**Psme1 Proteasome activator complex subunit 1, Rattus norvegicus**

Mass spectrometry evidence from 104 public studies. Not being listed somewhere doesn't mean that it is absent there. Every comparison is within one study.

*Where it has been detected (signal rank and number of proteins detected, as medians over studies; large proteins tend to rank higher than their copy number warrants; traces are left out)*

• spleen	#51 of 2600 (1 study)
• lung	#180 of 5100 (3 studies, 81 to 360)
• thymus	#170 of 3800 (1 study)
• cultured neuronal cells	#280 of 6300 (1 study)
• neurointermediate lobe of pituitary	#310 of 7400 (2 studies, 280 to 340)
• NR8383 cells	#280 of 3700 (2 studies, 210 to 350)
• left ventricle	#350 of 5400 (1 study)
• submandibular gland	#340 of 4700 (1 study)
• liver	#300 of 3300 (13 studies, middle half 240 to 320)
• PC12 cells	#310 of 3600 (3 studies, 130 to 440)
• glomerulus	#420 of 6200 (1 study)
• astrocytes	#250 of 2200 (2 studies, 240 to 260)
• cardiomyocytes	#320 of 3500 (4 studies, 240 to 620)
• right atrium	#410 of 5700 (1 study)
• Sertoli cells	#370 of 4400 (1 study)
• left atrium	#430 of 5600 (1 study)
• heart left ventricle	#330 of 3300 (5 studies, 260 to 520)
• right ventricle	#340 of 3200 (2 studies, 290 to 380)
• cochlea	#280 of 2000 (1 study)
• prostate	#400 of 3900 (1 study)
• primitive heart tube	#560 of 7100 (1 study)
• kidney	#460 of 4000 (6 studies, 260 to 830)
• ovary	#360 of 2400 (1 study)
• atrial cardiomyocytes	#500 of 4400 (1 study)
• kidney tubules	#620 of 5900 (1 study)
• primary hepatocytes	#400 of 2200 (1 study)
• heart	#390 of 2100 (13 studies, middle half 330 to 540)
• liver microtissues	#260 of 880 (1 study)
• colon	#400 of 1800 (1 study)
• INS-1 832/13 cells	#570 of 3200 (1 study)
• C6 cells	#320 of 1100 (2 studies, 210 to 440)
• skin	#280 of 780 (1 study)
• cardiac fibroblasts	#540 of 2800 (1 study)
• NR8383 macrophages	#380 of 1300 (1 study)
• skeletal muscle	#530 of 2600 (2 studies, 310 to 750)
• trigeminal ganglion	#760 of 4800 (1 study)
• bronchoalveolar lavage fluid	#250 of 470 (1 study)
• heart ventricle	#530 of 2100 (1 study)
• testis	#660 of 3000 (4 studies, 500 to 1600)
• INS-1E cells	#960 of 6300 (2 studies, 240 to 1700)
• INS-1 cells	#860 of 5000 (1 study)
• RCS cells	#740 of 3400 (1 study)
• heart primordium	#1100 of 7200 (1 study)
• cortical neurons	#760 of 3300 (2 studies, 680 to 840)
• lateral septum	#870 of 3800 (1 study)
• bone marrow mesenchymal stromal cells	#1200 of 7300 (1 study)
• muscle	#550 of 1400 (1 study)
• oligodendrocyte precursor cells	#870 of 3400 (1 study)
• ependymal cells	#570 of 1100 (1 study)
• frontal cortex	#1400 of 5800 (2 studies, 740 to 2000)
• cardiomyocyte-neuron co-culture	#930 of 2500 (1 study)
• R28 cells	#1400 of 4200 (1 study)
• hippocampus	#1500 of 4400 (9 studies, middle half 1200 to 1600)
• medial amygdala	#1500 of 4500 (1 study)
• cerebellar white matter	#1600 of 4900 (1 study)
• spinal cord	#1700 of 5500 (4 studies, 420 to 2400)
• brain	#1300 of 2800 (7 studies, 950 to 2100)
• cerebellum molecular layer	#1800 of 5100 (1 study)
• cerebral cortex	#1600 of 3900 (1 study)
• urine	#1100 of 1900 (1 study)
• spermatids	#1800 of 4200 (1 study)
• neocortex	#1500 of 3300 (1 study)
• spermatocytes	#2000 of 4300 (1 study)
• medial prefrontal cortex	#2400 of 4500 (1 study)

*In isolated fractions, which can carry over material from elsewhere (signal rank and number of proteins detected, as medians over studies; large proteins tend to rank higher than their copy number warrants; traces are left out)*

• cultured neuronal cells, culture medium	#270 of 2900 (1 study)
• NR8383 cells, culture medium	#130 of 450 (1 study)
• NR8383 macrophages, culture medium	#160 of 540 (1 study)
• INS-1E cells, cytoplasm	#610 of 6800 (1 study)
• primary hepatocytes, culture medium	#210 of 720 (1 study)
• PC12 cells, culture medium	#350 of 1600 (2 studies, 350 to 360)
• outer renal cortex, depleted of abundant proteins	#350 of 1500 (1 study)
• liver, microsomes	#760 of 5400 (1 study)
• juxtamedullary renal cortex, depleted of abundant proteins	#400 of 1500 (1 study)

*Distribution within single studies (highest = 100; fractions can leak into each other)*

• right ventricle 100, left ventricle 71, right atrium 48, left atrium 45
• spleen 100, lung 71, liver 64, heart 41, down to brain 7
• lung 100, kidney 52, skeletal muscle 43, testis 17
• liver 100, kidney 68, testis 39, brain 25
• fractions of INS-1E cells: cytoplasm 100, whole 23, membranes 1, nucleus 1

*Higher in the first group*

• MCAO with 7 days reperfusion vs sham, in right cerebral cortex of adult rats: 2.2x (n=4)
• NHE6 knockout vs wild type, in hippocampus of young (1.5-month-old) male rats: 1.4x (n=7)
• NHE6 knockout vs wild type, in hippocampus of 8.5-month-old male rats: 1.6x (n=7)
• ATG5 knockout vs wild type, in rat PC12 cells (total cell lysate): 2x (n=3)

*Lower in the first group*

• bile acid diet (1% w/w, 10 days) vs control diet, in colonic epithelial cells isolated from male Wistar Munich rats: 1.5x (n=5)
• 7-day myotubes vs undifferentiated myoblasts, in membrane-enriched fraction of rat L6 myoblast cell line differentiated into myotubes: 1.5x (n=3)
• Torin1 vs untreated, Tex264 knockout, in rat RCS chondrosarcoma cells: 1.6x (n=4)

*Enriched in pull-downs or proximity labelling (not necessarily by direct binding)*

• biotinylated (+H2O2) vs non-activated (-H2O2) Cavβ2b-APEX2 pull-down, in streptavidin pull-downs from adult rat cardiomyocytes expressing Cavβ2b-V5-APEX2, treated with biotin-phenol: quantified only in with H2O2 (n=3)

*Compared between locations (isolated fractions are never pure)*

• brain vs liver, in Rattus norvegicus: 4.4x lower (n=3)
• cardiac fibroblasts vs cardiomyocytes, in Rattus norvegicus: 2x lower (n=3)
• cytoplasm vs total lysate, in Rattus norvegicus INS-1E cells: 3.2x higher (n=3)
• membrane fraction vs total lysate, in Rattus norvegicus INS-1E cells: 19x lower (n=3)
• nucleus vs total lysate, in Rattus norvegicus INS-1E cells: 33x lower (n=3)
• kidney vs liver, in Rattus norvegicus: 1.7x lower (n=3)
• left atrium vs left ventricle, in heart tissue of rats: 1.6x lower (n=3)
• liver vs brain, in Rattus norvegicus: 8.5x higher (n=8, technical repeats)
• lung vs kidney, in Rattus norvegicus: 1.8x higher (n=4)
• skeletal muscle vs liver, both fresh frozen, in Rattus norvegicus: 4.3x lower (n=4)
• right atrium vs right ventricle, in heart tissue of rats: 1.9x lower (n=3)
• testis vs liver, both fresh frozen, in Rattus norvegicus: 4.6x lower (n=4)
• testis vs kidney, in Rattus norvegicus: 2.9x lower (n=4)
• testis vs liver, in Rattus norvegicus: 2.3x lower (n=3)